## Daphnia magna C3 and PZP alpha-2-macroglobulin domain-containing protein (APZ42_015076)

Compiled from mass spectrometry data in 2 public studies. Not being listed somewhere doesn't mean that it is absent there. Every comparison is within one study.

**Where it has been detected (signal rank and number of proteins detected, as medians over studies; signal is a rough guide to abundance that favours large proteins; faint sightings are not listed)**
whole body — no. 950 of 4400 (1 study)
gut — no. 1700 of 5000 (1 study)
whole organism — no. 1300 of 2300 (1 study)